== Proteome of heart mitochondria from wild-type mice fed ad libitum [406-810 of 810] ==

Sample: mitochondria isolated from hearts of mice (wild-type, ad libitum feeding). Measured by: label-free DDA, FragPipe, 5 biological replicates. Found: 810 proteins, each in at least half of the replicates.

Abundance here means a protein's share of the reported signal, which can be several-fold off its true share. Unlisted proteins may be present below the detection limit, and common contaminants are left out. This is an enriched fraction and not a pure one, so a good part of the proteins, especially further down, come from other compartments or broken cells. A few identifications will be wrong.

406. Lyrm7; 31 ppm, known location: mitochondrion
407. Abcb7; 31 ppm, known location: mitochondrion
408. Acot9; 30 ppm, known location: mitochondrion
409. Dguok; 30 ppm, known location: mitochondrion and cytoplasm
410. Mtres1; 30 ppm, known location: mitochondrion
411. Grhpr; 30 ppm
412. Pyurf; 30 ppm, known location: mitochondrion
413. Ecsit; 29 ppm, known location: cytoplasm and nucleus
414. Cyb5r1; 29 ppm, known location: membrane
415. Rpl6; 29 ppm, known location: cytoplasm and cytosol
416. Cdh2; 28 ppm, known location: cell membrane and sarcolemma
417. Mrpl37; 28 ppm, known location: mitochondrion
418. Rab1a; 27 ppm, known location: Golgi and endoplasmic reticulum
419. Mipep; 27 ppm, known location: mitochondrion
420. Etfrf1; 27 ppm, known location: mitochondrion
421. Ptcd3; 27 ppm, known location: mitochondrion
422. Mrps15; 27 ppm, known location: mitochondrion
423. Mrps9; 27 ppm, known location: mitochondrion
424. Mrpl22; 27 ppm, known location: mitochondrion
425. Lap3; 26 ppm, known location: cytoplasm
426. Eno3; 26 ppm, known location: cytoplasm
427. Akr1b8; 26 ppm, detected in 4 of 5, known location: cytoplasm
428. Lars2; 26 ppm, known location: mitochondrion
429. Casq2; 26 ppm, known location: sarcoplasmic reticulum lumen
430. Isca1; 26 ppm, known location: mitochondrion
431. Nadk2; 26 ppm, known location: mitochondrion
432. Pcmt1; 25 ppm, known location: cytoplasm and cytosol
433. Slc30a9; 25 ppm, known location: mitochondrion and nucleus
434. Coa3; 25 ppm, known location: mitochondrion
435. Mpv17; 25 ppm, known location: mitochondrion
436. Tbrg4; 25 ppm, known location: mitochondrion
437. Iscu; 25 ppm, known location: mitochondrion
438. Smim20; 25 ppm, detected in 4 of 5, known location: mitochondrion and secreted
439. Mrpl45; 25 ppm, known location: mitochondrion
440. Dmac2l; 25 ppm, known location: mitochondrion
441. Bsg; 25 ppm, known location: cell membrane and photoreceptor inner segment
442. mt-Nd2; 24 ppm, known location: mitochondrion
443. Dhodh; 24 ppm, known location: mitochondrion
444. Acp6; 24 ppm, known location: mitochondrion
445. Bcs1l; 24 ppm, known location: mitochondrion
446. Mrps23; 24 ppm, known location: mitochondrion
447. Endog; 24 ppm, known location: mitochondrion
448. Uqcc1; 24 ppm, known location: mitochondrion and cytoplasmic vesicle
449. Ckm; 24 ppm, known location: cytoplasm
450. Adck1; 23 ppm, known location: mitochondrion
451. Hbb-b1; 23 ppm
452. Perm1; 23 ppm, known location: cytoplasm and nucleus
453. Rhot1; 23 ppm, known location: mitochondrion
454. Acox1; 23 ppm, known location: peroxisome
455. Dut; 23 ppm, known location: nucleus
456. Tubb4b; 23 ppm, known location: cytoplasm and cytoskeleton
457. Rpl10a; 22 ppm, known location: cytoplasm
458. Maip1; 22 ppm, known location: mitochondrion
459. Mrps22; 22 ppm, known location: mitochondrion
460. Rpl4; 22 ppm, known location: cytoplasm
461. Mterf2; 22 ppm, known location: mitochondrion
462. Atpaf2; 21 ppm, known location: mitochondrion
463. Mrps30; 21 ppm, known location: mitochondrion
464. Pptc7; 21 ppm, known location: mitochondrion
465. Fdxr; 21 ppm, known location: mitochondrion
466. Cdh13; 21 ppm, known location: cell membrane and cytoplasm
467. Tpp1; 21 ppm, known location: lysosome and melanosome
468. Aldh1b1; 21 ppm, known location: mitochondrion
469. Mrpl10; 21 ppm, known location: mitochondrion
470. Lyrm4; 21 ppm, known location: mitochondrion and nucleus
471. Srl; 20 ppm, known location: sarcoplasmic reticulum lumen and sarcoplasmic reticulum membrane
472. Qrsl1; 20 ppm, known location: mitochondrion
473. Gcat; 20 ppm, known location: mitochondrion and nucleus
474. Rpl12; 20 ppm, detected in 4 of 5, known location: cytoplasm
475. Cox7a2l; 20 ppm, known location: mitochondrion
476. Chchd7; 20 ppm, known location: mitochondrion
477. Timmdc1; 19 ppm, known location: mitochondrion
478. Oma1; 19 ppm, known location: mitochondrion
479. Cbr1; 19 ppm, known location: cytoplasm
480. Mrpl19; 19 ppm, known location: mitochondrion
481. Sgca; 19 ppm, known location: cell membrane and sarcolemma
482. Ndufaf1; 19 ppm, known location: mitochondrion
483. Rplp0; 19 ppm, known location: nucleus and cytoplasm
484. Clpx; 19 ppm, known location: mitochondrion
485. Hscb; 18 ppm, known location: cytoplasm and mitochondrion
486. Mrpl39; 18 ppm, known location: mitochondrion
487. Txnrd2; 18 ppm, known location: mitochondrion
488. Ucp3; 18 ppm, known location: mitochondrion
489. Mtch1; 18 ppm, detected in 4 of 5, known location: mitochondrion
490. Atp5if1; 18 ppm, detected in 4 of 5, known location: mitochondrion
491. Htra2; 18 ppm, known location: mitochondrion
492. Oxa1l; 18 ppm, known location: mitochondrion
493. Ppt1; 18 ppm, known location: lysosome and secreted
494. Mrpl4; 17 ppm, known location: mitochondrion
495. Mrpl58; 17 ppm, known location: mitochondrion
496. Pdf; 17 ppm, known location: mitochondrion
497. Timm23; 17 ppm, known location: mitochondrion
498. Clpb; 17 ppm, known location: mitochondrion
499. Prodh; 17 ppm, known location: mitochondrion
500. Acot7; 17 ppm, known location: cytoplasm and cytosol
501. Mrpl28; 16 ppm, known location: mitochondrion
502. Cox8b; 16 ppm, known location: mitochondrion
503. Mgst1; 16 ppm, known location: endoplasmic reticulum and mitochondrion
504. Gnb2; 16 ppm, known location: cytoplasm and perinuclear region
505. Mcur1; 16 ppm, known location: mitochondrion
506. Mrpl13; 16 ppm, known location: mitochondrion
507. Mrps26; 16 ppm, known location: mitochondrion
508. Rplp1; 16 ppm
509. Mrpl2; 15 ppm, known location: mitochondrion
510. Hspa8; 15 ppm, known location: cytoplasm and melanosome
511. Lactb; 15 ppm, known location: mitochondrion
512. Mrpl21; 15 ppm, known location: mitochondrion
513. Mrps27; 15 ppm, known location: cytoplasm and mitochondrion
514. Pcbd2; 15 ppm
515. H2ac4; 15 ppm, known location: nucleus and chromosome
516. Mtif2; 15 ppm, known location: mitochondrion
517. Mrpl49; 15 ppm, known location: mitochondrion
518. Mrps34; 15 ppm, known location: mitochondrion
519. Mrpl38; 15 ppm, known location: mitochondrion
520. Rpl8; 14 ppm, known location: cytoplasm
521. Mrpl16; 14 ppm, known location: mitochondrion
522. Chchd4; 14 ppm, known location: mitochondrion
523. Sirt3; 14 ppm, known location: mitochondrion and cytoplasm
524. Dnajc19; 14 ppm, known location: mitochondrion
525. Actn2; 14 ppm, known location: cytoplasm and myofibril
526. Mrpl41; 14 ppm, known location: mitochondrion
527. Hba; 14 ppm
528. Dbi; 14 ppm, known location: endoplasmic reticulum and Golgi
529. Ptrh2; 14 ppm, known location: mitochondrion
530. Tmem14c; 14 ppm, known location: mitochondrion
531. Supv3l1; 13 ppm, known location: nucleus and mitochondrion
532. Mrpl53; 13 ppm, known location: mitochondrion
533. Mrpl43; 13 ppm, known location: mitochondrion
534. Cpox; 13 ppm, known location: mitochondrion
535. Mrpl1; 13 ppm, known location: mitochondrion
536. Mrps11; 13 ppm, known location: mitochondrion
537. Rpl7; 13 ppm, detected in 4 of 5, known location: cytoplasm
538. Mrpl11; 13 ppm, known location: mitochondrion
539. Yars2; 13 ppm, known location: mitochondrion
540. Hdhd2; 12 ppm
541. Mrpl18; 12 ppm, known location: mitochondrion
542. Mrpl15; 12 ppm, known location: mitochondrion
543. Timm8b; 12 ppm, known location: mitochondrion
544. Mrpl23; 11 ppm, known location: mitochondrion
545. Tmod1; 11 ppm, known location: cytoplasm and cytoskeleton
546. Ndufaf5; 11 ppm, known location: mitochondrion
547. Nit1; 11 ppm, known location: mitochondrion and cytoplasm
548. Ssbp1; 11 ppm, known location: mitochondrion
549. Mrpl3; 11 ppm, known location: mitochondrion
550. Tuba1b; 11 ppm, known location: cytoplasm and cytoskeleton
551. Ldhb; 11 ppm, known location: cytoplasm and mitochondrion
552. Rab10; 11 ppm, known location: cytoplasmic vesicle membrane and Golgi
553. Mrpl42; 11 ppm, known location: mitochondrion
554. Slmap; 11 ppm, known location: cell membrane and sarcolemma
555. Rab2a; 11 ppm, known location: endoplasmic reticulum and melanosome
556. Rpl7a; 11 ppm, known location: cytoplasm
557. Acad11; 11 ppm, known location: peroxisome and mitochondrion
558. Bpnt1; 11 ppm
559. Guf1; 11 ppm, known location: mitochondrion
560. Ghitm; 10 ppm, known location: mitochondrion
561. Rpl18; 10 ppm, known location: cytoplasm and cytosol
562. Mrpl40; 10 ppm, known location: mitochondrion
563. H2bc7; 10 ppm, detected in 4 of 5, known location: nucleus and chromosome
564. Mrpl50; 10 ppm, known location: mitochondrion
565. Sdhaf2; 10 ppm, known location: mitochondrion
566. Nudt2; 10 ppm
567. Surf1; 10 ppm, known location: mitochondrion
568. Cryab; 10 ppm, known location: cytoplasm and cytosol
569. Cd81; 10 ppm, known location: cell membrane and basolateral cell membrane
570. Them4; 10 ppm, known location: cell membrane and cell projection
571. Mrpl14; 10 ppm, known location: mitochondrion
572. Timm22; 10 ppm, known location: mitochondrion
573. Mrpl24; 10 ppm, known location: mitochondrion
574. Rpl11; 9.9 ppm, known location: nucleus and nucleolus
575. Rpl13a; 9.9 ppm, detected in 4 of 5, known location: cytoplasm
576. Mrpl55; 9.9 ppm, detected in 4 of 5, known location: mitochondrion
577. Trmu; 9.9 ppm, known location: mitochondrion
578. Pnkd; 9.7 ppm, known location: cell membrane and mitochondrion
579. Dcakd; 9.7 ppm
580. Slc25a51; 9.7 ppm, known location: mitochondrion
581. Vcp; 9.7 ppm, known location: cytoplasm and cytosol
582. Mrpl47; 9.6 ppm, known location: mitochondrion
583. Pnpla8; 9.4 ppm, known location: endoplasmic reticulum and mitochondrion
584. Mrps18a; 9.3 ppm, known location: mitochondrion
585. Mrps35; 9.2 ppm, known location: mitochondrion
586. Echdc1; 9 ppm, known location: cytoplasm and cytosol
587. Mrps7; 8.8 ppm, known location: mitochondrion
588. Chchd6; 8.7 ppm, known location: mitochondrion
589. Tars2; 8.7 ppm, known location: mitochondrion
590. Hspa5; 8.7 ppm, known location: endoplasmic reticulum and melanosome
591. Sars2; 8.7 ppm, known location: mitochondrion
592. Mars2; 8.7 ppm, known location: mitochondrion
593. Poldip2; 8.5 ppm, known location: mitochondrion and nucleus
594. Fars2; 8.5 ppm, known location: mitochondrion
595. Ptpmt1; 8.4 ppm, known location: mitochondrion
596. Gatb; 8.4 ppm, known location: mitochondrion
597. Mrpl9; 8.3 ppm, known location: mitochondrion
598. Nt5dc3; 8.2 ppm
599. Gls; 8.2 ppm, known location: mitochondrion and cytoplasm
600. Timm29; 8.2 ppm, known location: mitochondrion
601. Mrps17; 8.1 ppm, known location: mitochondrion
602. Tefm; 8 ppm, known location: mitochondrion
603. Grsf1; 8 ppm, known location: mitochondrion
604. Rdh14; 8 ppm, detected in 4 of 5
605. Ldhd; 8 ppm, known location: mitochondrion
606. Sco2; 8 ppm, known location: mitochondrion
607. Tmem177; 7.9 ppm, detected in 4 of 5, known location: mitochondrion
608. Abhd10; 7.9 ppm, known location: mitochondrion
609. Sgcg; 7.8 ppm, known location: cell membrane and sarcolemma
610. Slc27a1; 7.8 ppm, known location: cell membrane and mitochondrion
611. Gpd1l; 7.8 ppm, known location: cytoplasm
612. Uqcc4; 7.7 ppm, known location: mitochondrion
613. Lias; 7.5 ppm, known location: mitochondrion
614. Flad1; 7.5 ppm, known location: cytoplasm
615. Tmem223; 7.5 ppm, known location: mitochondrion
616. Nubpl; 7.4 ppm, known location: mitochondrion
617. Mrpl46; 7.4 ppm, known location: mitochondrion
618. Fdx2; 7.2 ppm, known location: mitochondrion
619. Mrps16; 7.2 ppm, known location: mitochondrion
620. Ppox; 7.2 ppm, known location: mitochondrion
621. Cmc1; 7.1 ppm, known location: mitochondrion
622. Hdhd5; 7.1 ppm
623. Mrpl44; 7.1 ppm, known location: mitochondrion
624. Abcd3; 6.9 ppm, detected in 4 of 5, known location: peroxisome
625. Mix23; 6.8 ppm
626. Lamp1; 6.6 ppm, known location: lysosome and endosome membrane
627. Gatc; 6.6 ppm, known location: mitochondrion
628. Cavin1; 6.6 ppm, known location: membrane and caveola
629. Cox15; 6.5 ppm, known location: mitochondrion
630. Timm10b; 6.5 ppm, known location: mitochondrion
631. Ndufaf7; 6.5 ppm, known location: mitochondrion
632. Myl7; 6.4 ppm, detected in 3 of 5
633. Stoml2; 6.4 ppm, detected in 4 of 5, known location: cell membrane and mitochondrion
634. Pgam2; 6.4 ppm
635. Mtx1; 6.4 ppm, known location: mitochondrion
636. Card19; 6.4 ppm, known location: endoplasmic reticulum and mitochondrion
637. Rhot2; 6.3 ppm, known location: mitochondrion
638. Slc25a29; 6.3 ppm, detected in 3 of 5, known location: mitochondrion
639. Mrps28; 6.3 ppm, detected in 4 of 5, known location: mitochondrion
640. Rpl14; 6.3 ppm, detected in 4 of 5, known location: cytoplasm
641. Sdhaf4; 6.3 ppm, known location: mitochondrion
642. Mrpl20; 6.2 ppm, known location: mitochondrion
643. Mfn2; 6.2 ppm, known location: mitochondrion
644. Nudt7; 6.2 ppm, known location: peroxisome
645. Uqcc3; 6.2 ppm, known location: mitochondrion
646. Sgcd; 6.2 ppm, known location: cell membrane and sarcolemma
647. Mrps31; 6.1 ppm, known location: mitochondrion
648. Mrps18b; 6.1 ppm, known location: mitochondrion
649. Aldh7a1; 6.1 ppm, known location: cytoplasm and cytosol
650. Comtd1; 6.1 ppm, known location: membrane
651. Mrps6; 6.1 ppm, detected in 4 of 5, known location: mitochondrion
652. Aldoa; 6 ppm, detected in 4 of 5, known location: cytoplasm and myofibril
653. Tmem186; 6 ppm, known location: mitochondrion
654. Mrpl30; 6 ppm, detected in 4 of 5, known location: mitochondrion
655. Eno1; 6 ppm, known location: cytoplasm and cell membrane
656. Nppa; 6 ppm, detected in 3 of 5, known location: secreted and perikaryon
657. Mrps5; 5.8 ppm, known location: mitochondrion
658. Ears2; 5.7 ppm, known location: mitochondrion
659. Aldh1l2; 5.7 ppm, known location: mitochondrion
660. Tmlhe; 5.6 ppm, detected in 4 of 5, known location: mitochondrion
661. Gfer; 5.5 ppm, known location: mitochondrion
662. Dnajc28; 5.4 ppm
663. Timm17b; 5.4 ppm, detected in 3 of 5, known location: mitochondrion
664. Qdpr; 5.3 ppm, detected in 4 of 5
665. Nudt6; 5.3 ppm, known location: cytoplasm and nucleus
666. Mtfr1l; 5.3 ppm, known location: mitochondrion
667. Rab1b; 5.2 ppm, detected in 3 of 5, known location: cytoplasm and membrane
668. Stom; 5.1 ppm, known location: cell membrane and cytoplasm
669. Eef1a2; 5 ppm, detected in 4 of 5, known location: endoplasmic reticulum
670. Cbr2; 5 ppm, known location: mitochondrion
671. Rhoa; 4.9 ppm, known location: cell membrane and cytoplasm
672. Atp1a2; 4.9 ppm, detected in 4 of 5, known location: membrane and cell membrane
673. Rpl10; 4.8 ppm, known location: cytoplasm
674. Nudt13; 4.8 ppm, known location: mitochondrion
675. Dnlz; 4.8 ppm, known location: mitochondrion
676. Mrps2; 4.8 ppm, known location: mitochondrion
677. Hint3; 4.7 ppm, known location: cytoplasm and nucleus
678. Htatip2; 4.6 ppm, detected in 4 of 5, known location: cytoplasm
679. Vars2; 4.5 ppm, detected in 4 of 5, known location: mitochondrion
680. Ryr2; 4.4 ppm, detected in 3 of 5, known location: sarcoplasmic reticulum membrane
681. Tstd3; 4.4 ppm, detected in 4 of 5
682. Rras2; 4.4 ppm, known location: cell membrane and Golgi
683. Serpinh1; 4.3 ppm, known location: endoplasmic reticulum
684. Dhrs1; 4.3 ppm, detected in 4 of 5, known location: endoplasmic reticulum
685. Fam185a; 4.3 ppm, detected in 3 of 5
686. Yme1l1; 4.3 ppm, detected in 4 of 5, known location: mitochondrion
687. Pecr; 4.3 ppm, known location: peroxisome
688. Smim8; 4.2 ppm, known location: membrane
689. Mrpl54; 4.2 ppm, detected in 3 of 5, known location: mitochondrion
690. Chchd1; 4.2 ppm, detected in 3 of 5, known location: mitochondrion and nucleus
691. Myom1; 4.1 ppm, detected in 3 of 5, known location: cytoplasm and myofibril
692. Ndufaf6; 4 ppm, detected in 4 of 5, known location: mitochondrion
693. Mrpl32; 4 ppm, known location: mitochondrion
694. Lipt1; 4 ppm, detected in 4 of 5, known location: mitochondrion
695. Timm17a; 4 ppm, known location: mitochondrion
696. Rpl5; 4 ppm, detected in 4 of 5, known location: cytoplasm and nucleus
697. Mrpl27; 4 ppm, known location: mitochondrion
698. Pdk3; 4 ppm, detected in 3 of 5, known location: mitochondrion
699. Fxn; 3.9 ppm, detected in 3 of 5, known location: mitochondrion and cytoplasm
700. Afg3l1; 3.9 ppm, detected in 4 of 5, known location: mitochondrion
701. Parl; 3.9 ppm, known location: mitochondrion and nucleus
702. Rmnd1; 3.8 ppm, known location: mitochondrion
703. Cavin4; 3.8 ppm, detected in 4 of 5, known location: cytoplasm and myofibril
704. Mrpl48; 3.7 ppm, known location: mitochondrion
705. Cpt1a; 3.7 ppm, detected in 4 of 5, known location: mitochondrion
706. Trmt10c; 3.7 ppm, detected in 4 of 5, known location: mitochondrion
707. Slc25a46; 3.6 ppm, detected in 4 of 5, known location: mitochondrion
708. Fastkd2; 3.4 ppm, known location: mitochondrion
709. Hdhd3; 3.4 ppm, detected in 4 of 5
710. Pars2; 3.4 ppm, known location: mitochondrion
711. Tmem256; 3.3 ppm, detected in 4 of 5, known location: membrane
712. Rars2; 3.3 ppm, detected in 4 of 5, known location: mitochondrion
713. Itgb1; 3.3 ppm, detected in 4 of 5, known location: cell membrane and cell projection
714. Rpl18a; 3.2 ppm, known location: cytoplasm
715. Ccdc51; 3.2 ppm, known location: mitochondrion
716. Dtymk; 3.2 ppm, detected in 4 of 5
717. Mrpl17; 3.1 ppm, detected in 3 of 5, known location: mitochondrion
718. Gnas; 3 ppm, detected in 4 of 5, known location: cell membrane
719. Rps4x; 3 ppm, known location: cytoplasm and nucleus
720. Sgcb; 3 ppm, detected in 4 of 5, known location: cell membrane and sarcolemma
721. Rpl17; 3 ppm, detected in 3 of 5, known location: cytoplasm
722. Rac1; 2.9 ppm, known location: cell membrane and melanosome
723. Mrps25; 2.9 ppm, detected in 3 of 5, known location: mitochondrion
724. Mif; 2.9 ppm, detected in 3 of 5, known location: secreted and cytoplasm
725. Dmd; 2.9 ppm, detected in 4 of 5, known location: cell membrane and sarcolemma
726. Trnt1; 2.9 ppm, detected in 4 of 5, known location: mitochondrion and cytoplasm
727. Des; 2.8 ppm, known location: cytoplasm and myofibril
728. Rala; 2.8 ppm, detected in 4 of 5, known location: cell membrane and cleavage furrow
729. Cd59a; 2.8 ppm, detected in 4 of 5, known location: cell membrane and secreted
730. Ctsf; 2.8 ppm, known location: lysosome
731. Apoa1; 2.8 ppm, detected in 4 of 5, known location: secreted
732. H4c1; 2.7 ppm, detected in 3 of 5, known location: nucleus and chromosome
733. Itga7; 2.7 ppm, detected in 4 of 5, known location: membrane
734. Cox16; 2.7 ppm, detected in 3 of 5, known location: mitochondrion
735. Fabp4; 2.7 ppm, detected in 3 of 5, known location: cytoplasm and nucleus
736. Pura; 2.7 ppm, detected in 4 of 5, known location: nucleus
737. Rpl9; 2.7 ppm, known location: cytoplasm
738. Anxa6; 2.6 ppm, detected in 4 of 5, known location: cytoplasm and melanosome
739. Ptcd2; 2.6 ppm, detected in 4 of 5, known location: mitochondrion
740. Coa6; 2.6 ppm, known location: mitochondrion
741. Tfb1m; 2.6 ppm, detected in 4 of 5, known location: mitochondrion
742. Ppia; 2.5 ppm, detected in 3 of 5, known location: cytoplasm and secreted
743. Marchf5; 2.5 ppm, known location: mitochondrion and endoplasmic reticulum
744. Mrps18c; 2.5 ppm, detected in 4 of 5, known location: mitochondrion
745. Flot1; 2.5 ppm, detected in 4 of 5, known location: cell membrane and endosome
746. Rab11b; 2.5 ppm, detected in 3 of 5, known location: recycling endosome membrane and cytoplasmic vesicle
747. Tamm41; 2.5 ppm, detected in 3 of 5, known location: mitochondrion
748. Tango2; 2.4 ppm, detected in 4 of 5, known location: cytoplasm and mitochondrion
749. Slc25a35; 2.4 ppm, known location: mitochondrion
750. TCAIM; 2.4 ppm, known location: mitochondrion
751. Thnsl1; 2.4 ppm, detected in 3 of 5
752. Gsr; 2.4 ppm, detected in 4 of 5, known location: mitochondrion and cytoplasm
753. Xpnpep3; 2.4 ppm, detected in 4 of 5, known location: mitochondrion and cytoplasm
754. Tomm6; 2.3 ppm, detected in 4 of 5, known location: mitochondrion
755. Ppm1k; 2.3 ppm, known location: mitochondrion
756. Cdc42; 2.2 ppm, known location: cell membrane and midbody
757. Ndrg2; 2.2 ppm, known location: cytoplasm and perinuclear region
758. Acsl6; 2.1 ppm, detected in 4 of 5, known location: mitochondrion and peroxisome
759. Phyh; 2 ppm, detected in 4 of 5, known location: peroxisome
760. Tomm7; 1.8 ppm, detected in 4 of 5, known location: mitochondrion
761. Fam210a; 1.8 ppm, detected in 3 of 5, known location: membrane and mitochondrion
762. Rpl27a; 1.8 ppm, detected in 3 of 5, known location: cytoplasm
763. Dars2; 1.8 ppm, detected in 4 of 5, known location: mitochondrion
764. Ttc19; 1.7 ppm, detected in 4 of 5, known location: mitochondrion
765. Mtpap; 1.7 ppm, known location: cytoplasm and mitochondrion
766. Nars2; 1.7 ppm, detected in 3 of 5, known location: mitochondrion
767. Mrpl57; 1.7 ppm, detected in 3 of 5, known location: mitochondrion
768. Acta1; 1.6 ppm, detected in 4 of 5, known location: cytoplasm and cytoskeleton
769. Dsg2; 1.6 ppm, detected in 4 of 5, known location: cell membrane and cell junction
770. Msn; 1.6 ppm, detected in 3 of 5, known location: cell membrane and cytoplasm
771. Pdha2; 1.5 ppm, known location: mitochondrion
772. Cacna2d1; 1.5 ppm, detected in 3 of 5, known location: membrane and cell membrane
773. Prdx1; 1.5 ppm, detected in 4 of 5, known location: cytoplasm
774. Gstm1; 1.4 ppm, detected in 3 of 5, known location: cytoplasm
775. Npc2; 1.4 ppm, detected in 4 of 5, known location: secreted and endoplasmic reticulum
776. Dag1; 1.4 ppm, known location: secreted and extracellular space
777. Bola1; 1.3 ppm, detected in 3 of 5, known location: mitochondrion
778. Ywhag; 1.3 ppm, detected in 4 of 5, known location: cytoplasm and cytosol
779. Ccdc127; 1.3 ppm, detected in 4 of 5
780. Myl4; 1.3 ppm, detected in 3 of 5
781. Sirt4; 1.3 ppm, known location: mitochondrion
782. Lipt2; 1.2 ppm, detected in 3 of 5, known location: mitochondrion
783. Coasy; 1.2 ppm, detected in 3 of 5, known location: cytoplasm and mitochondrion
784. Acyp2; 1.2 ppm, detected in 3 of 5
785. Myl6; 1.2 ppm, detected in 4 of 5
786. Csrp3; 1.1 ppm, detected in 3 of 5, known location: nucleus and cytoplasm
787. Dysf; 1.1 ppm, detected in 3 of 5, known location: cell membrane and sarcolemma
788. Asah1; 1.1 ppm, detected in 3 of 5, known location: lysosome and secreted
789. Gpx1; 1.1 ppm, detected in 3 of 5, known location: cytoplasm and mitochondrion
790. Pxmp2; 1.1 ppm, known location: peroxisome
791. Hmgb1; 1 ppm, detected in 4 of 5, known location: nucleus and cytoplasm
792. Cyp27a1; 0.98 ppm, detected in 3 of 5, known location: mitochondrion
793. Alas1; 0.96 ppm, detected in 3 of 5, known location: mitochondrion
794. Mrps10; 0.95 ppm, detected in 3 of 5, known location: mitochondrion
795. Pdia3; 0.91 ppm, detected in 3 of 5, known location: endoplasmic reticulum and melanosome
796. Hsdl1; 0.91 ppm, detected in 3 of 5, known location: mitochondrion
797. Slc4a1; 0.84 ppm, detected in 3 of 5, known location: cell membrane and basolateral cell membrane
798. Atad1; 0.83 ppm, detected in 3 of 5, known location: mitochondrion and peroxisome
799. Gpt2; 0.82 ppm, detected in 4 of 5
800. Purb; 0.82 ppm, detected in 3 of 5, known location: nucleus
801. Mff; 0.79 ppm, detected in 3 of 5, known location: mitochondrion and peroxisome
802. Gnai2; 0.7 ppm, detected in 3 of 5, known location: cytoplasm and cytoskeleton
803. Irgm1; 0.65 ppm, detected in 3 of 5, known location: Golgi and cell membrane
804. Rpl15; 0.65 ppm, detected in 3 of 5, known location: cytoplasm
805. Got1; 0.57 ppm, detected in 3 of 5, known location: cytoplasm
806. Nln; 0.55 ppm, detected in 3 of 5, known location: mitochondrion and cytoplasm
807. Smim12; 0.53 ppm, detected in 3 of 5, known location: membrane
808. Aars2; 0.5 ppm, detected in 3 of 5, known location: mitochondrion
809. Hax1; 0.41 ppm, detected in 3 of 5, known location: mitochondrion and endoplasmic reticulum
810. Nt5m; 0.26 ppm, detected in 3 of 5, known location: mitochondrion